Drosophila melanogaster Serine protease inhibitor 27A (Spn27A)

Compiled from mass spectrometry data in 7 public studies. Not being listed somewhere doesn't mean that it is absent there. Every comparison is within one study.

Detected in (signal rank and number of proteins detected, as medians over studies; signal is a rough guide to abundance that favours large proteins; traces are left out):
whole body: #610 of 4900 (2 studies, 490 to 740)
prepupa: #1400 of 6900 (1 study)
larva: #1300 of 5100 (2 studies, 1200 to 1400)
head: #2000 of 4600 (4 studies, 580 to 2300)